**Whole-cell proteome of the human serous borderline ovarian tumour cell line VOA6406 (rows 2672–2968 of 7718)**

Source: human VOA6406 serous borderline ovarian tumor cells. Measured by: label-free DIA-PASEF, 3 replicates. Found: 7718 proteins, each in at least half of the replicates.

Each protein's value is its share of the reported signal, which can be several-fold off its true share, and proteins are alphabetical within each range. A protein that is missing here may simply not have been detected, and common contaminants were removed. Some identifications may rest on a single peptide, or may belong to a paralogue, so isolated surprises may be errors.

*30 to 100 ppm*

| gene | protein |
| --- | --- |
| AAAS | Aladin |
| ABCD3 | ATP-binding cassette sub-family D member 3 |
| ABCF3 | ATP-binding cassette sub-family F member 3 |
| ABTB3 | Ankyrin repeat- and BTB/POZ domain-containing protein 3 |
| ACD | Adrenocortical dysplasia protein homolog |
| ACSL5 | Long-chain-fatty-acid--CoA ligase 5 |
| ACTR10 | Actin-related protein 10 |
| ADGRG6 | Adhesion G-protein coupled receptor G6 |
| AKAP1 | A-kinase anchor protein 1, mitochondrial |
| ALDH3A2 | Aldehyde dehydrogenase family 3 member A2 |
| AMPD2 | AMP deaminase 2 |
| ANKS1B | Ankyrin repeat and sterile alpha motif domain-containing protein 1B |
| AP1G2 | AP-1 complex subunit gamma-like 2 |
| AP1M2 | AP-1 complex subunit mu-2 |
| APOBEC3F | DNA dC->dU-editing enzyme APOBEC-3F |
| APPL2 | DCC-interacting protein 13-beta |
| ARAP1 | Arf-GAP with Rho-GAP domain, ANK repeat and PH domain-containing protein 1 |
| ARHGAP29 | Rho GTPase-activating protein 29 |
| ARMCX3 | Armadillo repeat-containing X-linked protein 3 |
| ARPIN | Arpin |
| ASRGL1 | Isoaspartyl peptidase/L-asparaginase |
| ATL2 | Atlastin-2 |
| ATXN7L3B | Ataxin-7-like protein 3B |
| BABAM1 | BRISC and BRCA1-A complex member 1 |
| BAIAP2 | BAR/IMD domain-containing adapter protein 2 |
| BAIAP2L1 | BAR/IMD domain-containing adapter protein 2-like 1 |
| BCAT1 | Branched-chain-amino-acid aminotransferase, cytosolic |
| BCAT2 | Branched-chain-amino-acid aminotransferase, mitochondrial |
| BRD3 | Bromodomain-containing protein 3 |
| C4A | Complement C4-A |
| CA13 | Carbonic anhydrase 13 |
| CAP2 | Adenylyl cyclase-associated protein 2 |
| CASP7 | Caspase-7 |
| CCDC127 | Coiled-coil domain-containing protein 127 |
| CCDC137 | Coiled-coil domain-containing protein 137 |
| CCNDBP1 | Cyclin-D1-binding protein 1 |
| CDH1 | Cadherin-1 |
| CDKN2AIP | CDKN2A-interacting protein |
| CENPV | Centromere protein V |
| CEP290 | Centrosomal protein of 290 kDa |
| CHMP1B | Charged multivesicular body protein 1b |
| CHTF18 | Chromosome transmission fidelity protein 18 homolog |
| CMTM3 | CKLF-like MARVEL transmembrane domain-containing protein 3 |
| CNN2 | Calponin-2 |
| CNOT11 | CCR4-NOT transcription complex subunit 11 |
| COG5 | Conserved oligomeric Golgi complex subunit 5 |
| COPS5 | COP9 signalosome complex subunit 5 |
| CPVL | Probable serine carboxypeptidase CPVL |
| CRAT | Carnitine O-acetyltransferase |
| CREBBP | CREB-binding protein |
| CWC25 | Pre-mRNA-splicing factor CWC25 homolog |
| CYBC1 | Cytochrome b-245 chaperone 1 |
| CZIB | CXXC motif containing zinc binding protein |
| DAG1 | Dystroglycan 1 |
| DBT | Lipoamide acyltransferase component of branched-chain alpha-keto acid dehydrogenase complex, mitochondrial |
| DCAF1 | DDB1- and CUL4-associated factor 1 |
| DDX50 | ATP-dependent RNA helicase DDX50 |
| DDX59 | Probable ATP-dependent RNA helicase DDX59 |
| DERL1 | Derlin-1 |
| DERPC | Decreased expression in renal and prostate cancer protein |
| DFFB | DNA fragmentation factor subunit beta |
| DGKA | Diacylglycerol kinase alpha |
| DNAJC11 | DnaJ homolog subfamily C member 11 |
| DNAJC13 | DnaJ homolog subfamily C member 13 |
| DNMBP | Dynamin-binding protein |
| DPF2 | Zinc finger protein ubi-d4 |
| DPM3 | Dolichol-phosphate mannosyltransferase subunit 3 |
| DUSP3 | Dual specificity protein phosphatase 3 |
| ECE1 | Endothelin-converting enzyme 1 |
| EHMT1 | Histone-lysine N-methyltransferase EHMT1 |
| EHMT2 | Histone-lysine N-methyltransferase EHMT2 |
| EIF2B4 | Translation initiation factor eIF2B subunit delta |
| ENAH | Protein enabled homolog |
| ENO2 | Gamma-enolase |
| ENOPH1 | Enolase-phosphatase E1 |
| EOGT | EGF domain-specific O-linked N-acetylglucosamine transferase |
| EPN1 | Epsin-1 |
| EXOC6 | Exocyst complex component 6 |
| EXOSC3 | Exosome complex component RRP40 |
| FAM169A | Soluble lamin-associated protein of 75 kDa |
| FAM83D | Protein FAM83D |
| FAM83H | Protein FAM83H |
| FANCD2 | Fanconi anemia group D2 protein |
| FCHO2 | F-BAR domain only protein 2 |
| FHL3 | Four and a half LIM domains protein 3 |
| FXN | Frataxin, mitochondrial |
| GALC | Galactocerebrosidase |
| GALNS | N-acetylgalactosamine-6-sulfatase |
| GATB | Glutamyl-tRNA(Gln) amidotransferase subunit B, mitochondrial |
| GIT2 | ARF GTPase-activating protein GIT2 |
| GLIPR2 | Golgi-associated plant pathogenesis-related protein 1 |
| GM2A | Ganglioside GM2 activator |
| GNE | Bifunctional UDP-N-acetylglucosamine 2-epimerase/N-acetylmannosamine kinase |
| GNG5 | Guanine nucleotide-binding protein G(I)/G(S)/G(O) subunit gamma-5 |
| GOLPH3L | Golgi phosphoprotein 3-like |
| GPD2 | Glycerol-3-phosphate dehydrogenase, mitochondrial |
| GTF2F1 | General transcription factor IIF subunit 1 |
| GTF3C5 | General transcription factor 3C polypeptide 5 |
| H2AC20/H2AC18 | Histone H2A type 2-C |
| HACL1 | 2-hydroxyacyl-CoA lyase 1 |
| HARS2 | Histidine--tRNA ligase, mitochondrial |
| HBS1L | HBS1-like protein |
| HDGFL3 | Hepatoma-derived growth factor-related protein 3 |
| HDHD2 | Haloacid dehalogenase-like hydrolase domain-containing protein 2 |
| HELLS | Lymphoid-specific helicase |
| HIBCH | 3-hydroxyisobutyryl-CoA hydrolase, mitochondrial |
| HLA-DRB1 | HLA class II histocompatibility antigen, DRB1 beta chain |
| HMG20A | High mobility group protein 20A |
| HNRNPCL3/HNRNPCL1/HNRNPCL4 | Heterogeneous nuclear ribonucleoprotein C-like 3 |
| HYI | Putative hydroxypyruvate isomerase |
| IFT27 | Intraflagellar transport protein 27 homolog |
| IRF2BP1 | Interferon regulatory factor 2-binding protein 1 |
| IRS2 | Insulin receptor substrate 2 |
| IVNS1ABP | Influenza virus NS1A-binding protein |
| KIF3A | Kinesin-like protein KIF3A |
| KLHL9 | Kelch-like protein 9 |
| L3HYPDH | Trans-3-hydroxy-L-proline dehydratase |
| LACTB | Serine beta-lactamase-like protein LACTB, mitochondrial |
| LMCD1 | LIM and cysteine-rich domains protein 1 |
| LRRC40 | Leucine-rich repeat-containing protein 40 |
| LRRC47 | Leucine-rich repeat-containing protein 47 |
| LRRFIP2 | Leucine-rich repeat flightless-interacting protein 2 |
| LSR | Lipolysis-stimulated lipoprotein receptor |
| LUC7L | Putative RNA-binding protein Luc7-like 1 |
| LYSMD2 | LysM and putative peptidoglycan-binding domain-containing protein 2 |
| LZTFL1 | Leucine zipper transcription factor-like protein 1 |
| MACROD1 | ADP-ribose glycohydrolase MACROD1 |
| MAP3K20 | Mitogen-activated protein kinase kinase kinase 20 |
| MAP7 | Ensconsin |
| MAP7D1 | MAP7 domain-containing protein 1 |
| MAPK11 | Mitogen-activated protein kinase 11 |
| MBNL2 | Muscleblind-like protein 2 |
| MCAM | Cell surface glycoprotein MUC18 |
| MDC1 | Mediator of DNA damage checkpoint protein 1 |
| MEAF6 | Chromatin modification-related protein MEAF6 |
| MECP2 | Methyl-CpG-binding protein 2 |
| MED16 | Mediator of RNA polymerase II transcription subunit 16 |
| METTL1 | tRNA (guanine-N(7)-)-methyltransferase |
| METTL3 | N(6)-adenosine-methyltransferase catalytic subunit METTL3 |
| MRPL39 | Large ribosomal subunit protein mL39 |
| MRPL41 | Large ribosomal subunit protein mL41 |
| MRPL53 | Large ribosomal subunit protein mL53 |
| MRPS10 | Small ribosomal subunit protein uS10m |
| MRPS15 | Small ribosomal subunit protein uS15m |
| MRPS35 | Small ribosomal subunit protein mS35 |
| MTHFD2 | Bifunctional methylenetetrahydrofolate dehydrogenase/cyclohydrolase, mitochondrial |
| MTIF2 | Translation initiation factor IF-2, mitochondrial |
| MYO19 | Unconventional myosin-XIX |
| NAA16 | N-alpha-acetyltransferase 16, NatA auxiliary subunit |
| NAGA | Alpha-N-acetylgalactosaminidase |
| NDUFAF3 | NADH dehydrogenase [ubiquinone] 1 alpha subcomplex assembly factor 3 |
| NDUFB6 | NADH dehydrogenase [ubiquinone] 1 beta subcomplex subunit 6 |
| NDUFB9 | NADH dehydrogenase [ubiquinone] 1 beta subcomplex subunit 9 |
| NDUFS7 | NADH dehydrogenase [ubiquinone] iron-sulfur protein 7, mitochondrial |
| NDUFS8 | NADH dehydrogenase [ubiquinone] iron-sulfur protein 8, mitochondrial |
| NIFK | MKI67 FHA domain-interacting nucleolar phosphoprotein |
| NLE1 | Notchless protein homolog 1 |
| NME3 | Nucleoside diphosphate kinase 3 |
| NOL9 | Polynucleotide 5'-hydroxyl-kinase NOL9 |
| NOP16 | Nucleolar protein 16 |
| NOPCHAP1 | NOP protein chaperone 1 |
| NOSIP | Nitric oxide synthase-interacting protein |
| NRDC | Nardilysin |
| NSDHL | Sterol-4-alpha-carboxylate 3-dehydrogenase, decarboxylating |
| NSUN5 | 28S rRNA (cytosine-C(5))-methyltransferase |
| NUDCD3 | NudC domain-containing protein 3 |
| NUDT16L1 | Tudor-interacting repair regulator protein |
| NUDT19 | Acyl-coenzyme A diphosphatase NUDT19 |
| NUP188 | Nucleoporin NUP188 |
| NXN | Nucleoredoxin |
| ORMDL2 | ORM1-like protein 2 |
| OTUD6B | Deubiquitinase OTUD6B |
| PDCL3 | Phosducin-like protein 3 |
| PDE6D | Retinal rod rhodopsin-sensitive cGMP 3',5'-cyclic phosphodiesterase subunit delta |
| PDLIM2 | PDZ and LIM domain protein 2 |
| PDS5B | Sister chromatid cohesion protein PDS5 homolog B |
| PIGS | GPI-anchor transamidase component PIGS |
| PLRG1 | Pleiotropic regulator 1 |
| PLSCR3 | Phospholipid scramblase 3 |
| PMVK | Phosphomevalonate kinase |
| POLR2L | DNA-directed RNA polymerases I, II, and III subunit RPABC5 |
| POLR2M | DNA-directed RNA polymerase II subunit GRINL1A, isoforms 4/5 |
| PPP1R18 | Phostensin |
| PPP1R9B | Neurabin-2 |
| PPP2R1B | Serine/threonine-protein phosphatase 2A 65 kDa regulatory subunit A beta isoform |
| PPP3R1 | Calcineurin subunit B type 1 |
| PSMG1 | Proteasome assembly chaperone 1 |
| PTER | N-acetyltaurine hydrolase |
| PTGES2 | Prostaglandin E synthase 2 |
| PTK2 | Focal adhesion kinase 1 |
| PTP4A1 | Protein tyrosine phosphatase type IVA 1 |
| QNG1 | Queuosine 5'-phosphate N-glycosylase/hydrolase |
| RAB11FIP1 | Rab11 family-interacting protein 1 |
| RAB11FIP5 | Rab11 family-interacting protein 5 |
| RAB2B | Ras-related protein Rab-2B |
| RABL2B | Rab-like protein 2B |
| RANBP10 | Ran-binding protein 10 |
| RAP1GDS1 | Rap1 GTPase-GDP dissociation stimulator 1 |
| RAPH1 | Ras-associated and pleckstrin homology domains-containing protein 1 |
| RB1CC1 | RB1-inducible coiled-coil protein 1 |
| RBBP5 | Retinoblastoma-binding protein 5 |
| RBM12B | RNA-binding protein 12B |
| RBM47 | RNA-binding protein 47 |
| RBM5 | RNA-binding protein 5 |
| RCL1 | RNA 3'-terminal phosphate cyclase-like protein |
| REXO2 | Oligoribonuclease, mitochondrial |
| RHEB | GTP-binding protein Rheb |
| RMDN1 | Regulator of microtubule dynamics protein 1 |
| RTKN | Rhotekin |
| RUNX1 | Runt-related transcription factor 1 |
| RUSF1 | RUS family member 1 |
| SBNO1 | Protein strawberry notch homolog 1 |
| SCARB1 | Scavenger receptor class B member 1 |
| SCYL1 | N-terminal kinase-like protein |
| SDCBP | Syntenin-1 |
| SEC23B | Protein transport protein Sec23B |
| SEMA7A | Semaphorin-7A |
| SERPINE2 | Glia-derived nexin |
| SETD3 | Actin-histidine N-methyltransferase |
| SFXN2 | Sideroflexin-2 |
| SH3BP4 | SH3 domain-binding protein 4 |
| SH3PXD2B | SH3 and PX domain-containing protein 2B |
| SHCBP1 | SHC SH2 domain-binding protein 1 |
| SIPA1L3 | Signal-induced proliferation-associated 1-like protein 3 |
| SLBP | Histone RNA hairpin-binding protein |
| SLC26A2 | Sulfate transporter |
| SLC2A3/SLC2A14 | Solute carrier family 2, facilitated glucose transporter member 3 |
| SMAP1 | Stromal membrane-associated protein 1 |
| SMARCA1 | SWI/SNF-related matrix-associated actin-dependent regulator of chromatin subfamily A member 1 |
| SMARCB1 | SWI/SNF-related matrix-associated actin-dependent regulator of chromatin subfamily B member 1 |
| SNRPA | U1 small nuclear ribonucleoprotein A |
| SNTB1 | Beta-1-syntrophin |
| SNX17 | Sorting nexin-17 |
| SORBS2 | Sorbin and SH3 domain-containing protein 2 |
| SPART | Spartin |
| SPECC1 | Cytospin-B |
| SRP9 | Signal recognition particle 9 kDa protein |
| SRPK2 | SRSF protein kinase 2 |
| SRXN1 | Sulfiredoxin-1 |
| SSU72 | RNA polymerase II subunit A C-terminal domain phosphatase SSU72 |
| STAM2 | Signal transducing adapter molecule 2 |
| STK25 | Serine/threonine-protein kinase 25 |
| STRN | Striatin |
| STRN3 | Striatin-3 |
| STRN4 | Striatin-4 |
| SUN2 | SUN domain-containing protein 2 |
| SUPT6H | Transcription elongation factor SPT6 |
| SWAP70 | Switch-associated protein 70 |
| SYMPK | Symplekin |
| SYNE2 | Nesprin-2 |
| SYNPO | Synaptopodin |
| TAMM41 | Phosphatidate cytidylyltransferase, mitochondrial |
| TAOK1 | Serine/threonine-protein kinase TAO1 |
| TARDBP | TAR DNA-binding protein 43 |
| TBC1D15 | TBC1 domain family member 15 |
| TBC1D2 | TBC1 domain family member 2A |
| TBC1D23 | TBC1 domain family member 23 |
| TBC1D24 | TBC1 domain family member 24 |
| TEP1 | Telomerase protein component 1 |
| THUMPD3 | tRNA (guanine(6)-N(2))-methyltransferase THUMP3 |
| TIMM29 | Mitochondrial import inner membrane translocase subunit Tim29 |
| TIPRL | TIP41-like protein |
| TMBIM6 | Bax inhibitor 1 |
| TMED4 | Transmembrane emp24 domain-containing protein 4 |
| TMEM209 | Transmembrane protein 209 |
| TMOD1 | Tropomodulin-1 |
| TMX4 | Thioredoxin-related transmembrane protein 4 |
| TNPO3 | Transportin-3 |
| TOM1 | Target of Myb1 membrane trafficking protein |
| TOM1L1 | TOM1-like protein 1 |
| TOMM22 | Mitochondrial import receptor subunit TOM22 homolog |
| TRABD | TraB domain-containing protein |
| TRAPPC5 | Trafficking protein particle complex subunit 5 |
| TRIM21 | E3 ubiquitin-protein ligase TRIM21 |
| TRUB1 | Pseudouridylate synthase TRUB1 |
| TSG101 | Tumor susceptibility gene 101 protein |
| TSSC4 | U5 small nuclear ribonucleoprotein TSSC4 |
| TTC9C | Tetratricopeptide repeat protein 9C |
| UBA7 | Ubiquitin-like modifier-activating enzyme 7 |
| UBE2H | Ubiquitin-conjugating enzyme E2 H |
| UIMC1 | BRCA1-A complex subunit RAP80 |
| UNC119B | Protein unc-119 homolog B |
| UQCC1 | Ubiquinol-cytochrome c reductase complex assembly factor 1 |
| UROD | Uroporphyrinogen decarboxylase |
| UVRAG | UV radiation resistance-associated gene protein |
| VPS11 | Vacuolar protein sorting-associated protein 11 homolog |
| VPS13C | Intermembrane lipid transfer protein VPS13C |
| VTA1 | Vacuolar protein sorting-associated protein VTA1 homolog |
| VTI1A | Vesicle transport through interaction with t-SNAREs homolog 1A |
| VTI1B | Vesicle transport through interaction with t-SNAREs homolog 1B |
| WASHC4 | WASH complex subunit 4 |
| WDFY1 | WD repeat and FYVE domain-containing protein 1 |
| WDR91 | WD repeat-containing protein 91 |
| WIPF2 | WAS/WASL-interacting protein family member 2 |
| XRN1 | 5'-3' exoribonuclease 1 |
| YTHDF2 | YTH domain-containing family protein 2 |
| ZC2HC1A | Zinc finger C2HC domain-containing protein 1A |